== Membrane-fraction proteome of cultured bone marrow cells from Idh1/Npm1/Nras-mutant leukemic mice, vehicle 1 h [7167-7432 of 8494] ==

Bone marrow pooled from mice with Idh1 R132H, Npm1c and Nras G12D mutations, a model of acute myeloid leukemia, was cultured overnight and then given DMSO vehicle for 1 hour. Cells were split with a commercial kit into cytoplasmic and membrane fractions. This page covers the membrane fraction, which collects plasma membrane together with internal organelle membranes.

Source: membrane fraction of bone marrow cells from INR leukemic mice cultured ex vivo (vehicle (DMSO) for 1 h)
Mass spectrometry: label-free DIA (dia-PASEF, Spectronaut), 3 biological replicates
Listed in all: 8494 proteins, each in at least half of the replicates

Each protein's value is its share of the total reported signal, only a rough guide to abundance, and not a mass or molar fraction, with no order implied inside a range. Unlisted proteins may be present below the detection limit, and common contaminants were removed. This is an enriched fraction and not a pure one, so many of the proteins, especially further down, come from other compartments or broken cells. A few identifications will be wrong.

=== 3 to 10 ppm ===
ATP-binding cassette sub-family C member 10 (Abcc10) [Q8R4P9]
ATP-binding cassette sub-family C member 3 (Abcc3) [B2RX12]
Actin-related protein 6 (Actr6) [Q9D864]
Activin receptor type-1 (Acvr1) [P37172]
Adenylate cyclase type 9 (Adcy9) [P51830]
Transcription factor Gibbin (Ahdc1) [Q6PAL7]
Androgen-induced gene 1 protein (Aig1) [Q9D8B1]
Microtubule organization protein AKNA (Akna) [Q80VW7]
Succinate-semialdehyde dehydrogenase, mitochondrial (Aldh5a1) [Q8BWF0]
Probable RNA/DNA demethylase ALKBH6 (Alkbh6) [Q8K2U2]
Nuclear protein AMMECR1 (Ammecr1) [Q9JHT5]
Serine/threonine-protein phosphatase 6 regulatory ankyrin repeat subunit A (Ankrd28) [Q505D1]
AP-4 complex subunit epsilon-1 (Ap4e1) [Q80V94]
DNA-(apurinic or apyrimidinic site) endonuclease 2 (Apex2) [Q68G58]
Arginase-1 (Arg1) [Q61176]
Rho GTPase-activating protein 10 (Arhgap10) [Q6Y5D8]
Rho GTPase-activating protein 19 (Arhgap19) [Q8BRH3]
AT-rich interactive domain-containing protein 5A (Arid5a) [Q3U108]
ADP-ribosylation factor-like protein 5B (Arl5b) [Q9D4P0]
Neutral ceramidase (Asah2) [Q9JHE3]
Phospholipid-transporting ATPase VA (Atp10a) [O54827]
Sodium/potassium-transporting ATPase subunit beta-2 (Atp1b2) [P14231]
Ataxin-7-like protein 3B (Atxn7l3b) [Q3UD01]
BCL2/adenovirus E1B 19 kDa protein-interacting protein 3 (Bnip3) [O55003]
BTB/POZ domain-containing protein 9 (Btbd9) [Q8C726]
Complement C1r-A subcomponent (C1ra) [Q8CG16]
C2 domain-containing protein 3 (C2cd3) [Q52KB6]
Carbonic anhydrase 1 (Ca1) [P13634]
Voltage-dependent calcium channel gamma-6 subunit (Cacng6) [Q8VHW3]
Cell adhesion molecule 4 (Cadm4) [Q8R464]
Caspase recruitment domain-containing protein 11 (Card11) [Q8CIS0]
CASP8-associated protein 2 (Casp8ap2) [Q9WUF3]
Coiled-coil domain-containing protein 117 (Ccdc117) [Q6PB51]
Thyroid transcription factor 1-associated protein 26 (Ccdc59) [Q8R2N0]
Coiled-coil domain-containing protein 85C (Ccdc85c) [E9Q6B2]
Hsp90 co-chaperone Cdc37-like 1 (Cdc37l1) [Q9CZP7]
Protein Churchill (Churc1) [Q6DG52]
Connector enhancer of kinase suppressor of ras 3 (Cnksr3) [Q8BMA3]
Centriolin (Cntrl) [A2AL36]
Coenzyme Q-binding protein COQ10 homolog B, mitochondrial (Coq10b) [Q3THF9]
4-hydroxybenzoate polyprenyltransferase, mitochondrial (Coq2) [Q66JT7]
Protein cramped-like (Cramp1) [Q6PG95]
Protein cereblon (Crbn) [Q8C7D2]
Cystinosin (Ctns) [P57757]
CTTNBP2 N-terminal-like protein (Cttnbp2nl) [Q99LJ0]
Death-associated protein kinase 3 (Dapk3) [O54784]
DENN domain-containing protein 5A (Dennd5a) [Q6PAL8]
Derlin-3 (Derl3) [Q9D8K3]
DNA fragmentation factor subunit beta (Dffb) [O54788]
Deoxyhypusine synthase (Dhps) [Q3TXU5]
DIS3-like exonuclease 1 (Dis3l) [Q8C0S1]
Disks large homolog 3 (Dlg3) [P70175]
Dolichol kinase (Dolk) [Q8R2Y3]
Protein DOP1B (Dop1b) [Q3UHQ6]
DNA damage-regulated autophagy modulator protein 2 (Dram2) [Q9CR48]
Dual serine/threonine and tyrosine protein kinase (Dstyk) [Q6XUX1]
Dystrobrevin beta (Dtnb) [O70585]
Elongation factor 1-alpha 2 (Eef1a2) [P62631]
Eukaryotic elongation factor 2 kinase (Eef2k) [O08796]
Protein-lysine N-methyltransferase EEF2KMT (Eef2kmt) [Q3UZW7]
RNA polymerase II elongation factor ELL2 (Ell2) [Q3UKU1]
Alpha-endosulfine (Ensa) [P60840]
DNA excision repair protein ERCC-6 (Ercc6) [F8VPZ5]
N-acetyltransferase ESCO2 (Esco2) [Q8CIB9]
Steroid hormone receptor ERR1 (Esrra) [O08580]
Ecotropic viral integration site 5 protein (Evi5) [P97366]
Coagulation factor VII (F7) [P70375]
Protein FAM151B (Fam151b) [D3YUE4]
F-box/LRR-repeat protein 2 (Fbxl2) [Q8BH16]
F-box only protein 30 (Fbxo30) [Q8BJL1]
F-box only protein 46 (Fbxo46) [Q8BG80]
FLYWCH-type zinc finger-containing protein 1 (Flywch1) [Q8CI03]
Forkhead box protein P4 (Foxp4) [Q9DBY0]
Protein FRA10AC1 homolog (Fra10ac1) [Q8BP78]
Frizzled-1 (Fzd1) [O70421]
Gigaxonin (Gan) [Q8CA72]
Gem-associated protein 8 (Gemin8) [Q8BHE1]
Glycoprotein integral membrane protein 1 (Ginm1) [Q91WR6]
Gap junction gamma-3 protein (Gjc3) [Q921C1]
Germ cell-less protein-like 1 (Gmcl1) [Q920G9]
Guanine nucleotide-binding protein subunit beta-4 (Gnb4) [P29387]
Vasculin (Gpbp1) [Q6NXH3]
Phosphatidylinositol-glycan-specific phospholipase D (Gpld1) [O70362]
Neuronal membrane glycoprotein M6-b (Gpm6b) [P35803]
G-protein coupled receptor 35 (Gpr35) [Q9ES90]
GRB2-related adaptor protein 2 (Grap2) [O89100]
Growth factor receptor-bound protein 14 (Grb14) [Q9JLM9]
General transcription factor IIH subunit 1 (Gtf2h1) [Q9DBA9]
General transcription factor 3C polypeptide 6 (Gtf3c6) [Q9D8P7]
GDNF-inducible zinc finger protein 1 (Gzf1) [Q4VBD9]
Granzyme C (Gzmc) [P08882]
HAUS augmin-like complex subunit 3 (Haus3) [Q8QZX2]
Histone deacetylase 8 (Hdac8) [Q8VH37]
Abasic site processing protein HMCES (Hmces) [Q8R1M0]
4-hydroxyphenylpyruvate dioxygenase-like protein (Hpdl) [Q8K248]
Inhibitor of Bruton tyrosine kinase (Ibtk) [Q6ZPR6]
Little elongation complex subunit 2 (Ice2) [Q3UZ18]
Probable gluconokinase (Idnk) [Q8R0J8]
Antiviral innate immune response effector IFIT1 (Ifit1) [Q64282]
Cation-independent mannose-6-phosphate receptor (Igf2r) [Q07113]
Interleukin-13 receptor subunit alpha-1 (Il13ra1) [O09030]
Interleukin-1 receptor antagonist protein (Il1rn) [P25085]
Mitochondrial inner membrane protease subunit 1 (Immp1l) [Q9CQU8]
Inner centromere protein (Incenp) [Q9WU62]
Chromatin-remodeling ATPase INO80 (Ino80) [Q6ZPV2]
Inositol polyphosphate multikinase (Ipmk) [Q7TT16]
Integrin alpha-8 (Itga8) [A2ARA8]
Josephin-1 (Josd1) [Q9DBJ6]
Josephin-2 (Josd2) [Q9CR30]
Kelch repeat and BTB domain-containing protein 11 (Kbtbd11) [Q8BNW9]
Potassium channel subfamily K member 6 (Kcnk6) [Q3TBV4]
ER lumen protein-retaining receptor 2 (Kdelr2) [Q9CQM2]
Kinesin-like protein KIF18B (Kif18b) [Q6PFD6]
Kelch-like protein 25 (Klhl25) [Q8R2P1]
Killer cell lectin-like receptor subfamily B member 1B allele B (Klrb1b) [Q99JB4]
NKG2-D type II integral membrane protein (Klrk1) [O54709]
Histone-lysine N-methyltransferase 2A (Kmt2a) [P55200]
Inactive histone-lysine N-methyltransferase 2E (Kmt2e) [Q3UG20]
KICSTOR complex protein kaptin (Kptn) [Q8VCX6]
Lethal(3)malignant brain tumor-like protein 2 (L3mbtl2) [P59178]
Purine nucleoside phosphorylase LACC1 (Lacc1) [Q8BZT9]
LIM domain-binding protein 1 (Ldb1) [P70662]
Leptin receptor gene-related protein (Leprot) [O89013]
Phospholysine phosphohistidine inorganic pyrophosphate phosphatase (Lhpp) [Q9D7I5]
LIM domain kinase 1 (Limk1) [P53668]
Leucine-zipper-like transcriptional regulator 1 (Lztr1) [Q9CQ33]
Amine oxidase [flavin-containing] A (Maoa) [Q64133]
Microtubule-associated protein 1A (Map1a) [Q9QYR6]
Microtubule-associated protein 1B (Map1b) [P14873]
Mitogen-activated protein kinase kinase kinase kinase 2 (Map4k2) [Q61161]
Myoglobin (Mb) [P04247]
Maternal embryonic leucine zipper kinase (Melk) [Q61846]
tRNA N(3)-cytidine methyltransferase METTL2 (Mettl2) [Q8BMK1]
Alpha-1,3-mannosyl-glycoprotein 4-beta-N-acetylglucosaminyltransferase A (Mgat4a) [Q812G0]
[F-actin]-monooxygenase MICAL2 (Mical2) [Q8BML1]
Mis18-binding protein 1 (Mis18bp1) [Q80WQ8]
MPN domain-containing protein (Mpnd) [Q3TV65]
Mpv17-like protein 2 (Mpv17l2) [Q8VIK2]
rRNA methyltransferase 2, mitochondrial (Mrm2) [Q9CPY0]
Large ribosomal subunit protein bL33m (Mrpl33) [Q9CQP0]
Transcription termination factor 2, mitochondrial (Mterf2) [Q8BKY8]
Myomesin-1 (Myom1) [Q62234]
N-alpha-acetyltransferase 38, NatC auxiliary subunit (Naa38) [Q9D2U5]
Cytoplasmic protein NCK2 (Nck2) [O55033]
NEDD4 family-interacting protein 2 (Ndfip2) [Q91ZP6]
Transcription factor NF-E2 45 kDa subunit (Nfe2) [Q07279]
Transcriptional repressor NF-X1 (Nfx1) [B1AY10]
Non-homologous end-joining factor 1 (Nhej1) [Q3KNJ2]
Magnesium transporter NIPA1 (Nipa1) [Q8BHK1]
NAD-capped RNA hydrolase NUDT12 (Nudt12) [Q9DCN1]
P2Y purinoceptor 1 (P2ry1) [P49650]
Protein mono-ADP-ribosyltransferase PARP8 (Parp8) [Q3UD82]
Lymphokine-activated killer T-cell-originated protein kinase (Pbk) [Q9JJ78]
Protein-L-isoaspartate O-methyltransferase domain-containing protein 2 (Pcmtd2) [Q8BHD8]
3',5'-cyclic-AMP phosphodiesterase 4A (Pde4a) [O89084]
Profilin-2 (Pfn2) [Q9JJV2]
Phosphoglycerate mutase 2 (Pgam2) [O70250]
Phosphoethanolamine/phosphocholine phosphatase (Phospho1) [Q8R2H9]
Phosphoinositide 3-kinase regulatory subunit 5 (Pik3r5) [Q5SW28]
PITH domain-containing protein 1 (Pithd1) [Q8BWR2]
Plakophilin-4 (Pkp4) [Q68FH0]
Pleckstrin homology domain-containing family H member 2 (Plekhh2) [Q8C115]
Phospholipid phosphatase 2 (Plpp2) [Q9DAX2]
Phospholipid transfer protein (Pltp) [P55065]
DNA-directed RNA polymerase II subunit RPB11 (Polr2j) [O08740]
DNA-directed RNA polymerase II subunit GRINL1A (Polr2m) [Q6P6I6]
DNA-directed RNA polymerase III subunit RPC8 (Polr3h) [Q9D2C6]
Ribonuclease P protein subunit p20 (Pop7) [Q9DCH2]
Protein phosphatase 1L (Ppm1l) [Q8BHN0]
L-seryl-tRNA(Sec) kinase (Pstk) [Q8BP74]
Prostaglandin E synthase (Ptges) [Q9JM51]
Inactive tyrosine-protein kinase 7 (Ptk7) [Q8BKG3]
Probable peptidyl-tRNA hydrolase (Ptrh1) [Q8BW00]
Uncharacterized protein C3orf38 homolog (Q3TTL0)
UPF0690 protein C1orf52 homolog (Q9CWU4)
Ras-related protein Rab-30 (Rab30) [Q923S9]
Helicase ARIP4 (Rad54l2) [Q99NG0]
RAB11-binding protein RELCH (Relch) [Q148V7]
Tumor necrosis factor receptor superfamily member 19L (Relt) [Q8BX43]
DNA-binding protein REPIN1 (Repin1) [Q5U4E2]
Regulator of G-protein signaling 1 (Rgs1) [Q9JL25]
RAB7A-interacting MON1-CCZ1 complex subunit 1 (Rimoc1) [Q8BR90]
E3 ubiquitin-protein ligase RLIM (Rlim) [Q9WTV7]
E3 ubiquitin-protein transferase RMND5B (Rmnd5b) [Q91YQ7]
2-5A-dependent ribonuclease (Rnasel) [Q05921]
E3 ubiquitin-protein ligase NRDP1 (Rnf41) [Q8BH75]
E3 ubiquitin-protein ligase RNF5 (Rnf5) [O35445]
RNA-binding protein Ro60 (RO60) [O08848]
Putative RNA polymerase II subunit B1 CTD phosphatase Rpap2 (Rpap2) [Q8VC34]
Ribulose-phosphate 3-epimerase (Rpe) [Q8VEE0]
GTP-binding protein RAD (Rrad) [O88667]
Arginine/serine-rich protein 1 (Rsrp1) [Q3UC65]
Ribitol-5-phosphate xylosyltransferase 1 (Rxylt1) [Q8VDX6]
S100P-binding protein (S100pbp) [Q9D5K4]
SAC3 domain-containing protein 1 (Sac3d1) [A6H687]
Protein Smaug homolog 2 (Samd4b) [Q80XS6]
Protein transport protein Sec61 subunit alpha isoform 2 (Sec61a2) [Q9JLR1]
Sentrin-specific protease 2 (Senp2) [Q91ZX6]
Sentrin-specific protease 6 (Senp6) [Q6P7W0]
Septin-8 (Septin8) [Q8CHH9]
Neuroserpin (Serpini1) [O35684]
Scm-like with four MBT domains protein 1 (Sfmbt1) [Q9JMD1]
Beta-sarcoglycan (Sgcb) [P82349]
Shugoshin 1 (Sgo1) [Q9CXH7]
SH2B adapter protein 1 (Sh2b1) [Q91ZM2]
Sialic acid-binding Ig-like lectin 12 (Siglec12) [Q91Y57]
Sialic acid-binding Ig-like lectin 5 (Siglec5) [Q920G3]
SKA complex subunit 1 (Ska1) [Q9CPV1]
Synaptic vesicular amine transporter (Slc18a2) [Q8BRU6]
Organic cation/carnitine transporter 2 (Slc22a5) [Q9Z0E8]
Solute carrier family 25 member 33 (Slc25a33) [Q3TZX3]
Mitochondrial glycine transporter (Slc25a38) [Q91XD8]
Glucose-6-phosphate exchanger SLC37A1 (Slc37a1) [Q8R070]
Solute carrier family 41 member 1 (Slc41a1) [Q8BJA2]
Sodium-dependent multivitamin transporter (Slc5a6) [Q5U4D8]
Small integral membrane protein 11 (Smim11) [Q99J19]
Small integral membrane protein 19 (Smim19) [Q80ZU4]
U11/U12 small nuclear ribonucleoprotein 35 kDa protein (Snrnp35) [Q9D384]
Sperm-associated antigen 5 (Spag5) [Q7TME2]
Kinetochore protein Spc24 (Spc24) [Q9D083]
Sterol regulatory element-binding protein 1 (Srebf1) [Q9WTN3]
Serum response factor (Srf) [Q9JM73]
Sulfiredoxin-1 (Srxn1) [Q9D975]
START domain-containing protein 10 (Stard10) [Q9JMD3]
Signal transducer and activator of transcription 4 (Stat4) [P42228]
Syntaxin-1B (Stx1b) [P61264]
Sushi domain-containing protein 2 (Susd2) [Q9DBX3]
Synaptojanin-2 (Synj2) [Q9D2G5]
Deoxyribonuclease TATDN1 (Tatdn1) [Q6P8M1]
TBC1 domain family member 2A (Tbc1d2) [B1AVH7]
Tectonin beta-propeller repeat-containing protein 1 (Tecpr1) [Q80VP0]
Telomeric repeat-binding factor 2-interacting protein 1 (Terf2ip) [Q91VL8]
Peroxynitrite isomerase THAP4 (Thap4) [Q6P3Z3]
Rho guanine nucleotide exchange factor TIAM2 (Tiam2) [Q6ZPF3]
TLC domain-containing protein 1 (Tlcd1) [Q99JT6]
TLC domain-containing protein 2 (Tlcd2) [Q8VC26]
Serine/threonine-protein kinase tousled-like 1 (Tlk1) [Q8C0V0]
Transmembrane protein 101 (Tmem101) [Q91VP7]
Transmembrane protein 141 (Tmem141) [A2AJB2]
Transmembrane protein 267 (Tmem267) [Q8VDR5]
Transmembrane protein 39A (Tmem39a) [Q9CYC3]
Transmembrane protein 40 (Tmem40) [Q4FJU9]
Mechanosensitive cation channel TMEM63B (Tmem63b) [Q3TWI9]
Tumor necrosis factor receptor superfamily member 26 (Tnfrsf26) [P83626]
Poly [ADP-ribose] polymerase tankyrase-1 (Tnks) [Q6PFX9]
Thiopurine S-methyltransferase (Tpmt) [O55060]
E3 ubiquitin-protein ligase TRIM41 (Trim41) [Q5NCC3]
Pseudouridylate synthase TRUB1 (Trub1) [Q8C0D0]
tRNA-splicing endonuclease subunit Sen54 (Tsen54) [Q8C2A2]
Tubulin beta-4A chain (Tubb4a) [Q9D6F9]
Tubulin epsilon chain (Tube1) [Q9D6T1]
Terminal uridylyltransferase 4 (Tut4) [B2RX14]
Thioredoxin-like protein 4B (Txnl4b) [Q8BUH1]
tRNA wybutosine-synthesizing protein 5 (Tyw5) [A2RSX7]
Ubiquitin carboxyl-terminal hydrolase 37 (Usp37) [Q8C0R0]
Ubiquitin carboxyl-terminal hydrolase 38 (Usp38) [Q8BW70]
Ubiquitin carboxyl-terminal hydrolase 42 (Usp42) [B2RQC2]
GATOR2 complex protein WDR24 (Wdr24) [Q8CFJ9]
E3 ubiquitin-protein ligase XIAP (Xiap) [Q60989]
Palmitoyltransferase ZDHHC12 (Zdhhc12) [Q8VC90]
mRNA decay activator protein ZFP36 (Zfp36) [P22893]
Zinc finger TRAF-type-containing protein 1 (Zftraf1) [P0DW87]
Zinc finger FYVE domain-containing protein 16 (Zfyve16) [Q80U44]
Zinc finger protein 22 (Znf22) [Q9ERU3]
Zinc finger protein 329 (Znf329) [Q6GQR8]
Zinc finger protein 511 (Znf511) [Q6P0X2]